## PF3D7_0608700 (T-complex protein 1 subunit zeta), Plasmodium falciparum

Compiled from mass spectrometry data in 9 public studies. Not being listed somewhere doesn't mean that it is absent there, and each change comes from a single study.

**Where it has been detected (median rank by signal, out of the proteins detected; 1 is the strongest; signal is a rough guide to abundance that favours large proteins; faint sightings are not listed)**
* cultured cells  rank 120 of 3500 (3 studies, 80 to 130)
* stage V gametocytes  rank 130 of 2300 (1 study)
* asexual blood stage (Plasmodium falciparum with Homo sapiens)  rank 240 of 5900 (1 study)
* gametocytes  rank 500 of 4300 (1 study)
* cultured cells (Plasmodium falciparum with Homo sapiens)  rank 630 of 2500 (1 study)

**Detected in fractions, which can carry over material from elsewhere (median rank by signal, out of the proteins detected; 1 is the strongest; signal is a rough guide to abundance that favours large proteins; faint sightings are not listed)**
* gametocytes, 25-35% sucrose fraction  rank 240 of 1600 (1 study)
* gametocytes, 45-60% sucrose fraction  rank 250 of 1700 (1 study)
* gametocytes, 35-45% sucrose fraction  rank 350 of 1700 (1 study)

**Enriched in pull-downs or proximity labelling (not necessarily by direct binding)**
* GFP-trap pull-downs from nuclear extract of mixed-stage asexual Plasmodium falciparum 3D7 parasites | BDP1-GFP pull-down vs control beads | 6.7x (n=4)
* probe pull-downs from saponin-freed Plasmodium falciparum 3D7 blood-stage parasites | probe 1590 pull-down vs DMSO control | quantified only in probe 1590 (n=3)
* probe pull-downs from saponin-freed Plasmodium falciparum 3D7 blood-stage parasites | probe 1591 pull-down vs DMSO control | quantified only in probe 1591 (n=3)